# carB – Carbamoyl phosphate synthase arginine-specific large chain in Bacillus subtilis

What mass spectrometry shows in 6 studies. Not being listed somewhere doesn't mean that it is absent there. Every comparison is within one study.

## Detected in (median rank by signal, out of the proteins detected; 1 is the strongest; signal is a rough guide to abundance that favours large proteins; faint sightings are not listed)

pellicle biofilm | #230 of 2500 (1 study)
cultured cells | #180 of 1200 (4 studies, 31 to 930)
spores | #410 of 1800 (1 study)

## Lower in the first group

pellicle biofilm of Bacillus subtilis NCIB 3610; 20 h vs 8 h of biofilm growth: 3-fold (n=3)
pellicle biofilm of Bacillus subtilis NCIB 3610; 32 h vs 8 h of biofilm growth: 3.2-fold (n=3)